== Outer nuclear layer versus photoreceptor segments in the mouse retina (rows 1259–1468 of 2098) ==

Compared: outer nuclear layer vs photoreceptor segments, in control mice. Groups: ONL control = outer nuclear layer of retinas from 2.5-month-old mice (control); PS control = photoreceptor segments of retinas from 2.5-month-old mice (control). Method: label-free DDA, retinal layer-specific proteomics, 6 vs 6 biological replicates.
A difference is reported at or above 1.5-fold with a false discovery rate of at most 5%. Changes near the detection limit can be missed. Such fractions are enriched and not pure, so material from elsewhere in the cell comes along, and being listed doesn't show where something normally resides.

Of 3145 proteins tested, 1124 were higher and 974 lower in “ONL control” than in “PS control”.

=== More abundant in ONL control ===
WD repeat-containing protein 82 (Wdr82) — 3.6-fold, 6/6 agree, q=2e-07
Synaptoporin (Synpr) — 3.6-fold, 6/6 agree, q=5e-07
FYVE and coiled-coil domain-containing protein 1 (Fyco1) — 3.6-fold, 6/6 agree, q=2e-07
Ankyrin-2 (Ank2) — 3.6-fold, 6/6 agree, q=3e-08
Cathepsin D (Ctsd) — 3.6-fold, 6/6 agree, q=1e-06
CD2 antigen cytoplasmic tail-binding protein 2 (Cd2bp2) — 3.6-fold, 6/6 agree, q=5e-07
Transcription elongation factor A protein-like 5 (Tceal5) — 3.6-fold, 6/6 agree, q=6e-05
Nuclear cap-binding protein subunit 2 (Ncbp2) — 3.6-fold, 6/6 agree, q=1e-06
Aldehyde dehydrogenase, cytosolic 1 (Aldh1a7) — 3.6-fold, 6/6 agree, q=0.0009
Secernin-1 (Scrn1) — 3.6-fold, 6/6 agree, q=3e-06
UDP-glucose 4-epimerase (Gale) — 3.6-fold, 6/6 agree, q=5e-05
Mortality factor 4-like protein 2 (Morf4l2) — 3.6-fold, 5/5 agree, q=0.002
Gamma-adducin (Add3) — 3.6-fold, 6/6 agree, q=1e-06
Cleavage and polyadenylation specificity factor subunit 5 (Nudt21) — 3.6-fold, 6/6 agree, q=0.0002
Ubiquitin-conjugating enzyme E2 J1 (Ube2j1) — 3.6-fold, 6/6 agree, q=4e-06
PX domain-containing protein kinase-like protein (Pxk) — 3.6-fold, 5/5 agree, q=0.0008
Methylmalonate-semialdehyde/malonate-semialdehyde dehydrogenase [acylating], mitochondrial (Aldh6a1) — 3.5-fold, 6/6 agree, q=3e-07
Septin-7 (Septin7) — 3.5-fold, 6/6 agree, q=3e-06
Clathrin light chain B (Cltb) — 3.5-fold, 6/6 agree, q=0.0002
CAAX prenyl protease 1 homolog (Zmpste24) — 3.5-fold, 6/6 agree, q=2e-06
Ephrin type-A receptor 4 (Epha4) — 3.5-fold, 6/6 agree, q=0.0001
SWI/SNF complex subunit SMARCC2 (Smarcc2) — 3.5-fold, 6/6 agree, q=3e-06
Protein OS-9 (Os9) — 3.5-fold, 6/6 agree, q=1e-05
Nuclear receptor ROR-beta (Rorb) — 3.5-fold, 6/6 agree, q=1e-07
Exosome complex component RRP41 (Exosc4) — 3.5-fold, 6/6 agree, q=6e-05
Acidic leucine-rich nuclear phosphoprotein 32 family member A (Anp32a) — 3.5-fold, 6/6 agree, q=2e-07
Myoferlin (Myof) — 3.5-fold, 6/6 agree, q=1e-07
Transcription initiation factor TFIID subunit 7 (Taf7) — 3.5-fold, 6/6 agree, q=5e-05
RNA polymerase II-associated factor 1 homolog (Paf1) — 3.5-fold, 6/6 agree, q=0.02
Glucocorticoid modulatory element-binding protein 2 (Gmeb2) — 3.5-fold, 6/6 agree, q=5e-06
Phosphatidylinositol-binding clathrin assembly protein (Picalm) — 3.5-fold, 6/6 agree, q=0.0003
ADP-ribose glycohydrolase OARD1 (Oard1) — 3.4-fold, 6/6 agree, q=4e-06
Pre-mRNA-processing factor 40 homolog A (Prpf40a) — 3.4-fold, 6/6 agree, q=6e-07
Cullin-4B (Cul4b) — 3.4-fold, 6/6 agree, q=5e-06
YTH domain-containing family protein 3 (Ythdf3) — 3.4-fold, 6/6 agree, q=5e-06
Glycogen phosphorylase, brain form (Pygb) — 3.4-fold, 6/6 agree, q=3e-08
tRNA N6-adenosine threonylcarbamoyltransferase (Osgep) — 3.4-fold, 6/6 agree, q=3e-06
General transcription factor 3C polypeptide 2 (Gtf3c2) — 3.4-fold, 6/6 agree, q=0.0003
Serine/threonine-protein kinase 35 (Stk35) — 3.4-fold, 6/6 agree, q=3e-07
Glycerophosphodiester phosphodiesterase 1 (Gde1) — 3.4-fold, 6/6 agree, q=2e-07
Microtubule-associated protein 9 (Map9) — 3.4-fold, 6/6 agree, q=4e-07
Peptidyl-prolyl cis-trans isomerase FKBP5 (Fkbp5) — 3.4-fold, 6/6 agree, q=1e-07
Synaptotagmin-1 (Syt1) — 3.4-fold, 6/6 agree, q=3e-05
Zinc finger CCHC-type and RNA-binding motif-containing protein 1 (Zcrb1) — 3.4-fold, 6/6 agree, q=0.0004
Alpha-adducin (Add1) — 3.4-fold, 6/6 agree, q=1e-07
Flotillin-2 (Flot2) — 3.4-fold, 6/6 agree, q=7e-05
Glucosidase 2 subunit beta (Prkcsh) — 3.4-fold, 6/6 agree, q=6e-07
Calpain-2 catalytic subunit (Capn2) — 3.4-fold, 6/6 agree, q=0.0006
RNA demethylase ALKBH5 (Alkbh5) — 3.4-fold, 6/6 agree, q=3e-07
Exportin-1 (Xpo1) — 3.3-fold, 6/6 agree, q=5e-07
Ubiquitin carboxyl-terminal hydrolase isozyme L1 (Uchl1) — 3.3-fold, 6/6 agree, q=0.0001
RNA N(6)-adenosine-methyltransferase METTL16 (Mettl16) — 3.3-fold, 6/6 agree, q=2e-07
Signal peptidase complex catalytic subunit SEC11C (Sec11c) — 3.3-fold, 6/6 agree, q=0.0002
MRG/MORF4L-binding protein (Mrgbp) — 3.3-fold, 6/6 agree, q=5e-05
Synaptic vesicle membrane protein VAT-1 homolog (Vat1) — 3.3-fold, 6/6 agree, q=0.003
Alpha-1-syntrophin (Snta1) — 3.3-fold, 6/6 agree, q=2e-06
KRR1 small subunit processome component homolog (Krr1) — 3.3-fold, 6/6 agree, q=5e-08
Retinoic acid receptor RXR-alpha (Rxra) — 3.3-fold, 6/6 agree, q=6e-06
Calponin-3 (Cnn3) — 3.3-fold, 6/6 agree, q=4e-07
Small nuclear ribonucleoprotein Sm D3 (Snrpd3) — 3.3-fold, 6/6 agree, q=2e-05
PHD finger protein 1 (Phf1) — 3.3-fold, 6/6 agree, q=0.0004
Polycomb protein Suz12 (Suz12) — 3.3-fold, 6/6 agree, q=0.0004
Lamin-B2 (Lmnb2) — 3.3-fold, 6/6 agree, q=1e-07
ATP-dependent RNA helicase DHX8 (Dhx8) — 3.2-fold, 6/6 agree, q=2e-08
Chromodomain Y-like protein (Cdyl) — 3.2-fold, 6/6 agree, q=3e-05
PDZ and LIM domain protein 5 (Pdlim5) — 3.2-fold, 6/6 agree, q=2e-05
Wings apart-like protein homolog (Wapl) — 3.2-fold, 6/6 agree, q=6e-07
Retinol dehydrogenase 5 (Rdh5) — 3.2-fold, 5/5 agree, q=0.0009
Hydroxymethylglutaryl-CoA synthase, cytoplasmic (Hmgcs1) — 3.2-fold, 6/6 agree, q=4e-05
Parathymosin (Ptms) — 3.2-fold, 6/6 agree, q=6e-06
Bromodomain-containing protein 9 (Brd9) — 3.2-fold, 6/6 agree, q=3e-05
Transferrin receptor protein 1 (Tfrc) — 3.2-fold, 6/6 agree, q=0.0001
Cold-inducible RNA-binding protein (Cirbp) — 3.2-fold, 6/6 agree, q=5e-07
Structural maintenance of chromosomes flexible hinge domain-containing protein 1 (Smchd1) — 3.2-fold, 6/6 agree, q=4e-07
Ras-related protein M-Ras (Mras) — 3.2-fold, 6/6 agree, q=0.01
28S rRNA (cytosine-C(5))-methyltransferase (Nop2) — 3.2-fold, 6/6 agree, q=4e-05
Ubiquitin carboxyl-terminal hydrolase 19 (Usp19) — 3.2-fold, 6/6 agree, q=0.0002
CLIP-associating protein 1 (Clasp1) — 3.1-fold, 6/6 agree, q=4e-07
Vesicle-associated membrane protein 2 (Vamp2) — 3.1-fold, 6/6 agree, q=0.0002
Regulator of G-protein signaling 6 (Rgs6) — 3.1-fold, 6/6 agree, q=4e-07
Acidic leucine-rich nuclear phosphoprotein 32 family member E (Anp32e) — 3.1-fold, 6/6 agree, q=6e-07
Ribosomal RNA processing protein 1 homolog B (Rrp1b) — 3.1-fold, 6/6 agree, q=6e-07
Ribosomal RNA processing protein 1 homolog A (Rrp1) — 3.1-fold, 6/6 agree, q=3e-05
Pinin (Pnn) — 3.1-fold, 6/6 agree, q=9e-08
NPC intracellular cholesterol transporter 1 (Npc1) — 3.1-fold, 6/6 agree, q=0.002
Nuclear pore complex protein Nup93 (Nup93) — 3.1-fold, 6/6 agree, q=5e-06
Complexin-3 (Cplx3) — 3.1-fold, 6/6 agree, q=0.001
CUGBP Elav-like family member 2 (Celf2) — 3.1-fold, 6/6 agree, q=1e-06
Ubiquitin carboxyl-terminal hydrolase 7 (Usp7) — 3.1-fold, 6/6 agree, q=6e-07
Nucleophosmin (Npm1) — 3.1-fold, 6/6 agree, q=2e-08
Notchless protein homolog 1 (Nle1) — 3-fold, 5/6 agree, q=0.02
DAZ-associated protein 1 (Dazap1) — 3-fold, 6/6 agree, q=7e-07
Sorbitol dehydrogenase (Sord) — 3-fold, 6/6 agree, q=2e-06
Structural maintenance of chromosomes protein 3 (Smc3) — 3-fold, 6/6 agree, q=2e-07
CYFIP-related Rac1 interactor B (Cyrib) — 3-fold, 6/6 agree, q=0.0006
Sodium- and chloride-dependent GABA transporter 3 (Slc6a11) — 3-fold, 6/6 agree, q=0.0002
Hepatoma-derived growth factor (Hdgf) — 3-fold, 6/6 agree, q=5e-07
Cysteine sulfinic acid decarboxylase (Csad) — 3-fold, 6/6 agree, q=0.006
Tyrosine-protein phosphatase non-receptor type substrate 1 (Sirpa) — 3-fold, 6/6 agree, q=3e-05
High mobility group protein HMG-I/HMG-Y (Hmga1) — 3-fold, 6/6 agree, q=2e-08
Eukaryotic translation initiation factor 1A, X-chromosomal (Eif1ax) — 3-fold, 6/6 agree, q=8e-06
Vacuolar protein sorting-associated protein 26B (Vps26b) — 3-fold, 6/6 agree, q=2e-05
Plasma membrane calcium-transporting ATPase 1 (Atp2b1) — 3-fold, 6/6 agree, q=9e-06
Protein arginine N-methyltransferase 1 (Prmt1) — 3-fold, 6/6 agree, q=2e-07
Transketolase (Tkt) — 2.9-fold, 6/6 agree, q=2e-07

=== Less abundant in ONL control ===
Dynactin subunit 2 (Dctn2) — 2.4-fold, 6/6 agree, q=6e-07
Prostamide/prostaglandin F synthase (Prxl2b) — 2.4-fold, 6/6 agree, q=0.0005
Trifunctional purine biosynthetic protein adenosine-3 (Gart) — 2.4-fold, 6/6 agree, q=1e-07
ADP-ribosylation factor-like protein 8B (Arl8b) — 2.4-fold, 6/6 agree, q=0.0008
Ras GTPase-activating protein-binding protein 1 (G3bp1) — 2.4-fold, 6/6 agree, q=7e-07
Protein polybromo-1 (Pbrm1) — 2.4-fold, 6/6 agree, q=2e-05
Acetyl-CoA carboxylase 1 (Acaca) — 2.4-fold, 6/6 agree, q=2e-06
Protein LSM14 homolog A (Lsm14a) — 2.4-fold, 6/6 agree, q=3e-05
Nascent polypeptide-associated complex subunit alpha, muscle-specific form (Naca) — 2.4-fold, 6/6 agree, q=6e-07
Elongation factor 1-delta (Eef1d) — 2.3-fold, 6/6 agree, q=2e-07
Protein FAM98A (Fam98a) — 2.3-fold, 6/6 agree, q=0.0001
Cytoplasmic dynein 1 heavy chain 1 (Dync1h1) — 2.3-fold, 6/6 agree, q=2e-08
Eukaryotic initiation factor 4A-II (Eif4a2) — 2.3-fold, 6/6 agree, q=2e-07
Contactin-1 (Cntn1) — 2.3-fold, 6/6 agree, q=9e-05
Eukaryotic translation initiation factor 3 subunit H (Eif3h) — 2.3-fold, 6/6 agree, q=2e-06
Lysine--tRNA ligase (Kars1) — 2.3-fold, 6/6 agree, q=4e-08
Podocalyxin (Podxl) — 2.3-fold, 6/6 agree, q=3e-05
Fragile X messenger ribonucleoprotein 1 (Fmr1) — 2.3-fold, 6/6 agree, q=8e-06
Cytoplasmic dynein 2 heavy chain 1 (Dync2h1) — 2.3-fold, 6/6 agree, q=3e-07
U3 small nucleolar RNA-interacting protein 2 (Rrp9) — 2.3-fold, 6/6 agree, q=0.0001
Phosphatidylinositol transfer protein beta isoform (Pitpnb) — 2.3-fold, 6/6 agree, q=5e-05
Regulator of microtubule dynamics protein 3 (Rmdn3) — 2.3-fold, 6/6 agree, q=4e-05
A-kinase anchor protein 9 (Akap9) — 2.3-fold, 6/6 agree, q=2e-05
Eukaryotic translation initiation factor 4 gamma 2 (Eif4g2) — 2.3-fold, 6/6 agree, q=3e-06
Constitutive coactivator of PPAR-gamma-like protein 2 (Fam120c) — 2.3-fold, 6/6 agree, q=0.0005
Copper chaperone for superoxide dismutase (Ccs) — 2.3-fold, 6/6 agree, q=3e-05
5-formyltetrahydrofolate cyclo-ligase (Mthfs) — 2.3-fold, 3/3 agree, q=0.0008
Vesicle-associated membrane protein-associated protein B (Vapb) — 2.3-fold, 6/6 agree, q=2e-05
Small ribosomal subunit protein eS7 (Rps7) — 2.3-fold, 6/6 agree, q=2e-05
Iron-sulfur cluster assembly 2 homolog, mitochondrial (Isca2) — 2.3-fold, 6/6 agree, q=7e-07
Mitochondrial glutamate carrier 1 (Slc25a22) — 2.2-fold, 6/6 agree, q=0.0009
Methionine--tRNA ligase, cytoplasmic (Mars1) — 2.2-fold, 6/6 agree, q=1e-06
Threonine--tRNA ligase 2, cytoplasmic (Tars3) — 2.2-fold, 6/6 agree, q=7e-06
Large ribosomal subunit protein uL3 (Rpl3) — 2.2-fold, 6/6 agree, q=2e-05
Large ribosomal subunit protein P1 (Rplp1) — 2.2-fold, 6/6 agree, q=0.002
Small ribosomal subunit protein uS2 (Rpsa) — 2.2-fold, 6/6 agree, q=7e-08
N-alpha-acetyltransferase 50 (Naa50) — 2.2-fold, 4/4 agree, q=0.02
Phosphatidylinositol 4-phosphate 5-kinase type-1 gamma (Pip5k1c) — 2.2-fold, 5/5 agree, q=8e-05
Vacuolar protein sorting-associated protein VTA1 homolog (Vta1) — 2.2-fold, 6/6 agree, q=0.004
DnaJ homolog subfamily C member 2 (Dnajc2) — 2.2-fold, 6/6 agree, q=5e-05
Small ribosomal subunit protein eS19 (Rps19) — 2.2-fold, 6/6 agree, q=7e-05
Ubiquitin carboxyl-terminal hydrolase 10 (Usp10) — 2.2-fold, 6/6 agree, q=8e-07
Developmentally-regulated GTP-binding protein 1 (Drg1) — 2.2-fold, 6/6 agree, q=6e-06
Phenylalanine--tRNA ligase beta subunit (Farsb) — 2.2-fold, 6/6 agree, q=1e-07
Kinesin-like protein KIF3A (Kif3a) — 2.2-fold, 6/6 agree, q=4e-06
Ran-binding protein 9 (Ranbp9) — 2.2-fold, 2/2 agree, q=0.006
Nucleoside diphosphate kinase B (Nme2) — 2.2-fold, 6/6 agree, q=2e-05
Translation initiation factor eIF2B subunit beta (Eif2b2) — 2.2-fold, 6/6 agree, q=2e-05
Desmoplakin (Dsp) — 2.2-fold, 6/6 agree, q=0.004
Leucine-rich repeat-containing protein 57 (Lrrc57) — 2.2-fold, 6/6 agree, q=7e-05
Cilia- and flagella-associated protein 20 (Cfap20) — 2.2-fold, 6/6 agree, q=5e-05
Arrestin-C (Arr3) — 2.2-fold, 6/6 agree, q=2e-05
Ras-related protein Rab-5C (Rab5c) — 2.2-fold, 6/6 agree, q=0.0005
Large ribosomal subunit protein eL34 (Rpl34) — 2.2-fold, 6/6 agree, q=2e-05
Cysteine--tRNA ligase, cytoplasmic (Cars1) — 2.2-fold, 6/6 agree, q=0.0001
Eukaryotic translation initiation factor 4 gamma 1 (Eif4g1) — 2.2-fold, 6/6 agree, q=1e-06
Small ribosomal subunit protein eS26 (Rps26) — 2.2-fold, 6/6 agree, q=0.002
NAD(P)H-hydrate epimerase (Naxe) — 2.2-fold, 6/6 agree, q=3e-05
Malignant T-cell-amplified sequence 1 (Mcts1) — 2.2-fold, 6/6 agree, q=0.0005
Lysophosphatidylcholine acyltransferase 2 (Lpcat2) — 2.2-fold, 6/6 agree, q=0.002
Glutamate dehydrogenase 1, mitochondrial (Glud1) — 2.2-fold, 6/6 agree, q=8e-08
Regulator of nonsense transcripts 1 (Upf1) — 2.2-fold, 6/6 agree, q=7e-07
Large ribosomal subunit protein eL33 (Rpl35a) — 2.2-fold, 6/6 agree, q=6e-06
Rho GTPase-activating protein 1 (Arhgap1) — 2.1-fold, 4/4 agree, q=0.02
Eukaryotic initiation factor 4A-I (Eif4a1) — 2.1-fold, 6/6 agree, q=3e-07
Cdc42-interacting protein 4 (Trip10) — 2.1-fold, 6/6 agree, q=0.0002
Mitochondrial dicarboxylate carrier (Slc25a10) — 2.1-fold, 6/6 agree, q=1e-05
GTPase NRas (Nras) — 2.1-fold, 6/6 agree, q=0.002
Protein FAM107B (Fam107b) — 2.1-fold, 5/5 agree, q=0.03
Bleomycin hydrolase (Blmh) — 2.1-fold, 6/6 agree, q=3e-07
Isoamyl acetate-hydrolyzing esterase 1 homolog (Iah1) — 2.1-fold, 6/6 agree, q=0.001
Chloride intracellular channel protein 6 (Clic6) — 2.1-fold, 6/6 agree, q=0.002
Tumor necrosis factor alpha-induced protein 3 (Tnfaip3) — 2.1-fold, 6/6 agree, q=4e-06
Glutamine--fructose-6-phosphate aminotransferase [isomerizing] 1 (Gfpt1) — 2.1-fold, 6/6 agree, q=0.0001
Small ribosomal subunit protein uS12 (Rps23) — 2.1-fold, 6/6 agree, q=8e-06
Glomulin (Glmn) — 2.1-fold, 6/6 agree, q=6e-05
Ubiquitin carboxyl-terminal hydrolase 9X (Usp9x) — 2.1-fold, 6/6 agree, q=4e-07
Vitronectin (Vtn) — 2.1-fold, 6/6 agree, q=0.0005
AP2-associated protein kinase 1 (Aak1) — 2.1-fold, 6/6 agree, q=1e-06
Peroxisomal membrane protein PEX14 (Pex14) — 2.1-fold, 6/6 agree, q=7e-05
N-alpha-acetyltransferase 15, NatA auxiliary subunit (Naa15) — 2.1-fold, 6/6 agree, q=2e-06
Large ribosomal subunit protein eL14 (Rpl14) — 2.1-fold, 6/6 agree, q=2e-06
Large ribosomal subunit protein uL5 (Rpl11) — 2.1-fold, 6/6 agree, q=1e-06
Large ribosomal subunit protein uL10 (Rplp0) — 2.1-fold, 6/6 agree, q=7e-07
Cytoplasmic dynein 2 light intermediate chain 1 (Dync2li1) — 2.1-fold, 6/6 agree, q=2e-05
Small ribosomal subunit protein uS17 (Rps11) — 2.1-fold, 6/6 agree, q=2e-06
WD repeat-containing protein 54 (Wdr54) — 2.1-fold, 6/6 agree, q=4e-05
MICOS complex subunit Mic25 (Chchd6) — 2.1-fold, 6/6 agree, q=0.0002
Beta-centractin (Actr1b) — 2-fold, 6/6 agree, q=2e-06
Hydroxymethylglutaryl-CoA lyase, mitochondrial (Hmgcl) — 2-fold, 6/6 agree, q=0.001
RNA polymerase II-associated protein 3 (Rpap3) — 2-fold, 6/6 agree, q=4e-05
Bcl-2-like protein 13 (Bcl2l13) — 2-fold, 6/6 agree, q=0.0005
Proteasome subunit beta type-3 (Psmb3) — 2-fold, 6/6 agree, q=9e-06
Small ribosomal subunit protein uS8 (Rps15a) — 2-fold, 6/6 agree, q=2e-06
N-acetylneuraminate lyase (Npl) — 2-fold, 6/6 agree, q=0.008
Caprin-1 (Caprin1) — 2-fold, 6/6 agree, q=1e-06
Glutathione S-transferase P 1 (Gstp1) — 2-fold, 6/6 agree, q=0.0002
Eukaryotic translation initiation factor 4E (Eif4e) — 2-fold, 6/6 agree, q=1e-06
26S proteasome non-ATPase regulatory subunit 12 (Psmd12) — 2-fold, 6/6 agree, q=0.008
Ras-specific guanine nucleotide-releasing factor 2 (Rasgrf2) — 2-fold, 6/6 agree, q=6e-05
Small ribosomal subunit protein uS10 (Rps20) — 2-fold, 6/6 agree, q=1e-05
Cytokine receptor-like factor 3 (Crlf3) — 2-fold, 6/6 agree, q=4e-06
E3 ubiquitin-protein ligase XIAP (Xiap) — 2-fold, 4/4 agree, q=0.02
Negative elongation factor D (Nelfcd) — 2-fold, 6/6 agree, q=0.002
ER membrane protein complex subunit 4 (Emc4) — 2-fold, 6/6 agree, q=0.0003